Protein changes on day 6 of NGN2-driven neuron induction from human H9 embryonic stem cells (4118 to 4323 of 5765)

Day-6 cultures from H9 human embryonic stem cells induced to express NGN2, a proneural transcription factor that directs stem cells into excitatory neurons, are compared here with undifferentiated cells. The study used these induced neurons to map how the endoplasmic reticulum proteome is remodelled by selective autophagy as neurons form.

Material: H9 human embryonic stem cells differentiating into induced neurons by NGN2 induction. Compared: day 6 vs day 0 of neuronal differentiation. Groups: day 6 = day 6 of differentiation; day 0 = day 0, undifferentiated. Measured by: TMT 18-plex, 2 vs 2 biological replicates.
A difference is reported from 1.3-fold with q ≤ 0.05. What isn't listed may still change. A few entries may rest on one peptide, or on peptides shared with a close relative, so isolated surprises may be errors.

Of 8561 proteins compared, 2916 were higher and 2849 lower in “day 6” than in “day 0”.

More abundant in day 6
  MAP1LC3B (Microtubule-associated protein 1 light chain 3 beta): 1.6×, 2/2 agree
  CPT2 (Carnitine O-palmitoyltransferase 2, mitochondrial): 1.6×, 2/2 agree
  EEFSEC (Selenocysteine-specific elongation factor): 1.6×, 2/2 agree
  ZZEF1 (Zinc finger ZZ-type and EF-hand domain-containing protein 1): 1.6×, 2/2 agree
  RP2 (Protein XRP2): 1.6×, 2/2 agree
  FRA10AC1 (Protein FRA10AC1): 1.6×, 2/2 agree
  ATP8B2 (Phospholipid-transporting ATPase ID): 1.6×, 2/2 agree
  AGO1 (Protein argonaute-1): 1.6×, 2/2 agree
  PRKAA1 (5'-AMP-activated protein kinase catalytic subunit alpha-1): 1.6×, 2/2 agree
  SEPTIN8 (Septin-8): 1.6×, 2/2 agree
  DYNC1LI1 (Cytoplasmic dynein 1 light intermediate chain 1): 1.6×, 2/2 agree
  GLUL (Glutamine synthetase): 1.6×, 2/2 agree
  MAN2C1 (Alpha-mannosidase 2C1): 1.6×, 2/2 agree
  PFKM (ATP-dependent 6-phosphofructokinase, muscle type): 1.6×, 2/2 agree
  ZNF449 (Zinc finger protein 449): 1.6×, 2/2 agree
  TMEM185B (Transmembrane protein 185B): 1.6×, 2/2 agree
  PGBD2 (PiggyBac transposable element-derived protein 2): 1.6×, 2/2 agree
  RTL8B (Retrotransposon Gag-like protein 8B): 1.6×, 2/2 agree
  PARP4 (Protein mono-ADP-ribosyltransferase PARP4): 1.6×, 2/2 agree
  MAGI3 (Membrane-associated guanylate kinase, WW and PDZ domain-containing protein 3): 1.6×, 2/2 agree
  NF1 (Neurofibromin): 1.6×, 2/2 agree
  TAF5L (TAF5-like RNA polymerase II p300/CBP-associated factor-associated factor 65 kDa subunit 5L): 1.6×, 2/2 agree
  DPY19L1 (Protein C-mannosyl-transferase DPY19L1): 1.6×, 2/2 agree
  ZNF276 (Zinc finger protein 276): 1.6×, 2/2 agree
  SDHA (Succinate dehydrogenase [ubiquinone] flavoprotein subunit, mitochondrial): 1.6×, 2/2 agree
  CNNM2 (Metal transporter CNNM2): 1.6×, 2/2 agree
  UBE2F (NEDD8-conjugating enzyme UBE2F): 1.6×, 2/2 agree
  ZNF316 (Zinc finger protein 316): 1.6×, 2/2 agree
  VAPB (Vesicle-associated membrane protein-associated protein B/C): 1.6×, 2/2 agree
  DCTN5 (Dynactin subunit 5): 1.6×, 2/2 agree
  PELI1 (E3 ubiquitin-protein ligase pellino homolog 1): 1.6×, 2/2 agree
  KIF1B (Isoform of O60333, Kinesin family member 1Bbeta isoform II): 1.6×, 2/2 agree
  HARS2 (Histidine--tRNA ligase, mitochondrial): 1.6×, 2/2 agree
  PIP4K2B (Phosphatidylinositol 5-phosphate 4-kinase type-2 beta): 1.6×, 2/2 agree
  NDUFA6 (NADH dehydrogenase [ubiquinone] 1 alpha subcomplex subunit 6): 1.6×, 2/2 agree
  COL6A1 (Collagen alpha-1(VI) chain): 1.6×, 2/2 agree
  KLHDC8B (Kelch domain-containing protein 8B): 1.6×, 2/2 agree
  FOXK2 (Forkhead box protein K2): 1.6×, 2/2 agree
  TAB2 (TGF-beta-activated kinase 1 and MAP3K7-binding protein 2): 1.6×, 2/2 agree
  CYB5R3 (NADH-cytochrome b5 reductase 3): 1.6×, 2/2 agree
  JPT2 (Jupiter microtubule associated homolog 2): 1.6×, 2/2 agree
  TDG (G/T mismatch-specific thymine DNA glycosylase): 1.6×, 2/2 agree
  CDKN2AIP (CDKN2A-interacting protein): 1.6×, 2/2 agree
  GATD1 (Glutamine amidotransferase-like class 1 domain-containing protein 1): 1.6×, 2/2 agree
  ARMCX3 (Armadillo repeat-containing X-linked protein 3): 1.6×, 2/2 agree
  VPS8 (Vacuolar protein sorting-associated protein 8 homolog): 1.6×, 2/2 agree
  RSBN1 (Lysine-specific demethylase 9): 1.6×, 2/2 agree
  AP2M1 (AP-2 complex subunit mu): 1.6×, 2/2 agree
  MLYCD (Malonyl-CoA decarboxylase, mitochondrial): 1.6×, 2/2 agree
  MED17 (Mediator of RNA polymerase II transcription subunit 17): 1.6×, 2/2 agree
  NRM (Nurim): 1.6×, 2/2 agree
  SETD1B (Histone-lysine N-methyltransferase SETD1B): 1.6×, 2/2 agree
  PRKRA (Interferon-inducible double-stranded RNA-dependent protein kinase activator A): 1.6×, 2/2 agree
  TMEM205 (Transmembrane protein 205): 1.6×, 2/2 agree
  AGAP1 (Arf-GAP with GTPase, ANK repeat and PH domain-containing protein 1): 1.6×, 2/2 agree
  CLDND1 (Claudin domain-containing protein 1): 1.6×, 2/2 agree
  PTER (N-acetyltaurine hydrolase): 1.6×, 2/2 agree
  EPHX2 (Bifunctional epoxide hydrolase 2): 1.6×, 2/2 agree
  INPP5A (Inositol polyphosphate-5-phosphatase A): 1.6×, 2/2 agree
  NPC1 (NPC intracellular cholesterol transporter 1): 1.6×, 2/2 agree
  HARBI1 (Putative nuclease HARBI1): 1.6×, 2/2 agree
  ZFYVE9 (Zinc finger FYVE domain-containing protein 9): 1.6×, 2/2 agree
  TANC1 (Protein TANC1): 1.6×, 2/2 agree
  WDR13 (WD repeat-containing protein 13): 1.6×, 2/2 agree
  FBXW8 (F-box/WD repeat-containing protein 8): 1.6×, 2/2 agree
  CACNG5 (Voltage-dependent calcium channel gamma-5 subunit): 1.6×, 2/2 agree
  PPT2 (Lysosomal thioesterase PPT2): 1.6×, 2/2 agree
  COLGALT1 (Procollagen galactosyltransferase 1): 1.6×, 2/2 agree
  MAPK1 (Mitogen-activated protein kinase 1): 1.6×, 2/2 agree
  TTL (Tubulin--tyrosine ligase): 1.6×, 2/2 agree
  PIK3CA (Phosphatidylinositol 4,5-bisphosphate 3-kinase catalytic subunit alpha isoform): 1.6×, 2/2 agree
  HPF1 (Histone PARylation factor 1): 1.6×, 2/2 agree
  SSH2 (Protein phosphatase Slingshot homolog 2): 1.6×, 2/2 agree
  CYFIP2 (Cytoplasmic FMR1-interacting protein 2): 1.6×, 2/2 agree
  DIP2A (Disco-interacting protein 2 homolog A): 1.6×, 2/2 agree
  ITPKA (Inositol-trisphosphate 3-kinase A): 1.6×, 2/2 agree
  TMED1 (Transmembrane emp24 domain-containing protein 1): 1.6×, 2/2 agree
  FAM200A (Protein FAM200A): 1.6×, 2/2 agree
  RPS6KB1 (Ribosomal protein S6 kinase beta-1): 1.6×, 2/2 agree
  HDLBP (Vigilin): 1.6×, 2/2 agree
  ATF2 (Cyclic AMP-dependent transcription factor ATF-2): 1.6×, 2/2 agree
  RRAGC (Ras-related GTP-binding protein C): 1.6×, 2/2 agree
  NRXN1 (Neurexin-1): 1.6×, 2/2 agree
  PREP (Prolyl endopeptidase): 1.6×, 2/2 agree
  SPAG9 (C-Jun-amino-terminal kinase-interacting protein 4): 1.6×, 2/2 agree
  B3GALT6 (Beta-1,3-galactosyltransferase 6): 1.6×, 2/2 agree
  MBLAC2 (Acyl-coenzyme A thioesterase MBLAC2): 1.6×, 2/2 agree
  MINDY3 (Ubiquitin carboxyl-terminal hydrolase MINDY-3): 1.6×, 2/2 agree
  MEAK7 (MTOR-associated protein MEAK7): 1.6×, 2/2 agree
  TAMM41 (Phosphatidate cytidylyltransferase, mitochondrial): 1.6×, 2/2 agree
  ARFGAP3 (ADP-ribosylation factor GTPase-activating protein 3): 1.6×, 2/2 agree
  UBP1 (Upstream-binding protein 1): 1.6×, 2/2 agree
  RCN2 (Reticulocalbin-2): 1.6×, 2/2 agree
  CD248 (Endosialin): 1.6×, 2/2 agree
  ZNF740 (Zinc finger protein 740): 1.6×, 2/2 agree
  AIF1L (Allograft inflammatory factor 1-like): 1.6×, 2/2 agree
  GPR161 (G-protein coupled receptor 161): 1.6×, 2/2 agree
  MPDU1 (Mannose-P-dolichol utilization defect 1 protein): 1.6×, 2/2 agree
  FAM110B (Protein FAM110B): 1.6×, 2/2 agree
  GIT2 (ARF GTPase-activating protein GIT2): 1.6×, 2/2 agree
  ALDH7A1 (Alpha-aminoadipic semialdehyde dehydrogenase): 1.6×, 2/2 agree
  PI4KB (Phosphatidylinositol 4-kinase beta): 1.6×, 2/2 agree
  FKBP5 (Peptidyl-prolyl cis-trans isomerase FKBP5): 1.6×, 2/2 agree

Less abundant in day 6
  NOPCHAP1 (NOP protein chaperone 1): 1.6×, 2/2 agree
  RBM28 (RNA-binding protein 28): 1.6×, 2/2 agree
  DONSON (Protein downstream neighbor of Son): 1.6×, 2/2 agree
  MCM8 (DNA helicase MCM8): 1.6×, 2/2 agree
  PELP1 (Proline-, glutamic acid- and leucine-rich protein 1): 1.6×, 2/2 agree
  PIBF1 (Progesterone-induced-blocking factor 1): 1.6×, 2/2 agree
  SEC23B (Protein transport protein Sec23B): 1.6×, 2/2 agree
  DMXL1 (DmX-like protein 1): 1.6×, 2/2 agree
  OLFML2B (Olfactomedin-like protein 2B): 1.6×, 2/2 agree
  HDAC3 (Histone deacetylase 3): 1.6×, 2/2 agree
  SAR1A (Small COPII coat GTPase SAR1A): 1.5×, 2/2 agree
  SLC25A38 (Mitochondrial glycine transporter): 1.5×, 2/2 agree
  CARD10 (Caspase recruitment domain-containing protein 10): 1.5×, 2/2 agree
  CIT (Citron Rho-interacting kinase): 1.5×, 2/2 agree
  INO80B (INO80 complex subunit B): 1.5×, 2/2 agree
  PALD1 (Paladin): 1.5×, 2/2 agree
  CD83 (CD83 antigen): 1.5×, 2/2 agree
  CACYBP (Calcyclin-binding protein): 1.5×, 2/2 agree
  MFAP1 (Microfibrillar-associated protein 1): 1.5×, 2/2 agree
  IFI30 (Gamma-interferon-inducible lysosomal thiol reductase): 1.5×, 2/2 agree
  EFTUD2 (116 kDa U5 small nuclear ribonucleoprotein component): 1.5×, 2/2 agree
  CNPY2 (Protein canopy homolog 2): 1.5×, 2/2 agree
  MYH9 (Myosin-9): 1.5×, 2/2 agree
  RBM6 (RNA-binding protein 6): 1.5×, 2/2 agree
  BAK1 (Bcl-2 homologous antagonist/killer): 1.5×, 2/2 agree
  SYAP1 (Synapse-associated protein 1): 1.5×, 2/2 agree
  MAP7D3 (MAP7 domain-containing protein 3): 1.5×, 2/2 agree
  SH3GL1 (Endophilin-A2): 1.5×, 2/2 agree
  GLMN (Glomulin): 1.5×, 2/2 agree
  MTREX (Exosome RNA helicase MTR4): 1.5×, 2/2 agree
  SACM1L (Phosphatidylinositol-3-phosphatase SAC1): 1.5×, 2/2 agree
  TXNDC15 (Thioredoxin domain-containing protein 15): 1.5×, 2/2 agree
  VMA21 (Vacuolar ATPase assembly integral membrane protein VMA21): 1.5×, 2/2 agree
  PRPF3 (U4/U6 small nuclear ribonucleoprotein Prp3): 1.5×, 2/2 agree
  HMBS (Porphobilinogen deaminase): 1.5×, 2/2 agree
  YARS2 (Tyrosine--tRNA ligase, mitochondrial): 1.5×, 2/2 agree
  NOM1 (Nucleolar MIF4G domain-containing protein 1): 1.5×, 2/2 agree
  NCAPG (Condensin complex subunit 3): 1.5×, 2/2 agree
  FBXO21 (F-box only protein 21): 1.5×, 2/2 agree
  RPAP3 (RNA polymerase II-associated protein 3): 1.5×, 2/2 agree
  CTSV (Cathepsin L2): 1.5×, 2/2 agree
  YTHDF3 (YTH domain-containing family protein 3): 1.5×, 2/2 agree
  TMF1 (TATA element modulatory factor): 1.5×, 2/2 agree
  MTAP (S-methyl-5'-thioadenosine phosphorylase): 1.5×, 2/2 agree
  MANF (Mesencephalic astrocyte-derived neurotrophic factor): 1.5×, 2/2 agree
  CMIP (C-Maf-inducing protein): 1.5×, 2/2 agree
  SLTM (SAFB-like transcription modulator): 1.5×, 2/2 agree
  TRIM55 (Tripartite motif-containing protein 55): 1.5×, 2/2 agree
  UBE2K (Ubiquitin-conjugating enzyme E2 K): 1.5×, 2/2 agree
  ISYNA1 (Inositol-3-phosphate synthase 1): 1.5×, 2/2 agree
  NUDCD1 (NudC domain-containing protein 1): 1.5×, 2/2 agree
  NMD3 (60S ribosomal export protein NMD3): 1.5×, 2/2 agree
  PDE2A (cGMP-dependent 3',5'-cyclic phosphodiesterase): 1.5×, 2/2 agree
  SMAD4 (Mothers against decapentaplegic homolog 4): 1.5×, 2/2 agree
  MIX23 (Protein MIX23): 1.5×, 2/2 agree
  DEPDC7 (DEP domain-containing protein 7): 1.5×, 2/2 agree
  CARS1 (Cysteine--tRNA ligase, cytoplasmic): 1.5×, 2/2 agree
  SOCS6 (Suppressor of cytokine signaling 6): 1.5×, 2/2 agree
  EEF1A2 (Elongation factor 1-alpha 2): 1.5×, 2/2 agree
  CCDC47 (PAT complex subunit CCDC47): 1.5×, 2/2 agree
  DDX46 (Probable ATP-dependent RNA helicase DDX46): 1.5×, 2/2 agree
  POLE3 (DNA polymerase epsilon subunit 3): 1.5×, 2/2 agree
  KYAT1 (Kynurenine--oxoglutarate transaminase 1): 1.5×, 2/2 agree
  ELP4 (Elongator complex protein 4): 1.5×, 2/2 agree
  SPCS1 (Isoform of Q9Y6A9, Microsomal signal peptidase 12 kDa subunit): 1.5×, 2/2 agree
  RIT1 (GTP-binding protein Rit1): 1.5×, 2/2 agree
  CEP85 (Centrosomal protein of 85 kDa): 1.5×, 2/2 agree
  MTA1 (Metastasis-associated protein MTA1): 1.5×, 2/2 agree
  CBL (E3 ubiquitin-protein ligase CBL): 1.5×, 2/2 agree
  CNNM3 (Metal transporter CNNM3): 1.5×, 2/2 agree
  MAT2A (S-adenosylmethionine synthase isoform type-2): 1.5×, 2/2 agree
  NUDT9 (ADP-ribose pyrophosphatase, mitochondrial): 1.5×, 2/2 agree
  G3BP2 (Ras GTPase-activating protein-binding protein 2): 1.5×, 2/2 agree
  PLA2G4A (Cytosolic phospholipase A2): 1.5×, 2/2 agree
  GNL1 (Guanine nucleotide-binding protein-like 1): 1.5×, 2/2 agree
  CCT7 (T-complex protein 1 subunit eta): 1.5×, 2/2 agree
  PUF60 (Poly(U)-binding-splicing factor PUF60): 1.5×, 2/2 agree
  TBC1D8 (TBC1 domain family member 8): 1.5×, 2/2 agree
  SYS1 (Protein SYS1 homolog): 1.5×, 2/2 agree
  YME1L1 (ATP-dependent zinc metalloprotease YME1L1): 1.5×, 2/2 agree
  QRICH1 (Transcriptional regulator QRICH1): 1.5×, 2/2 agree
  MFGE8 (Lactadherin): 1.5×, 2/2 agree
  BEX3 (Protein BEX3): 1.5×, 2/2 agree
  ECHDC1 (Ethylmalonyl-CoA decarboxylase): 1.5×, 2/2 agree
  PRKCI (Protein kinase C iota type): 1.5×, 2/2 agree
  STEEP1 (STING ER exit protein): 1.5×, 2/2 agree
  POP1 (Ribonucleases P/MRP protein subunit POP1): 1.5×, 2/2 agree
  TTYH1 (Protein tweety homolog 1): 1.5×, 2/2 agree
  LONP1 (Lon protease homolog, mitochondrial): 1.5×, 2/2 agree
  MTPAP (Poly(A) RNA polymerase, mitochondrial): 1.5×, 2/2 agree
  LRIG2 (Leucine-rich repeats and immunoglobulin-like domains protein 2): 1.5×, 2/2 agree
  TRPC4AP (Short transient receptor potential channel 4-associated protein): 1.5×, 2/2 agree
  TMCO1 (Calcium load-activated calcium channel): 1.5×, 2/2 agree
  PACSIN2 (Protein kinase C and casein kinase substrate in neurons protein 2): 1.5×, 2/2 agree
  LRRC47 (Leucine-rich repeat-containing protein 47): 1.5×, 2/2 agree
  LRSAM1 (E3 ubiquitin-protein ligase LRSAM1): 1.5×, 2/2 agree
  PTPN2 (Tyrosine-protein phosphatase non-receptor type 2): 1.5×, 2/2 agree
  ACVR2B (Activin receptor type-2B): 1.5×, 2/2 agree
  RNF111 (E3 ubiquitin-protein ligase Arkadia): 1.5×, 2/2 agree
  RRAS (Ras-related protein R-Ras): 1.5×, 2/2 agree
  PFKFB2 (6-phosphofructo-2-kinase/fructose-2,6-bisphosphatase 2): 1.5×, 2/2 agree
  ABTB2 (Ankyrin repeat and BTB/POZ domain-containing protein 2): 1.5×, 2/2 agree
  TYW5 (tRNA wybutosine-synthesizing protein 5): 1.5×, 2/2 agree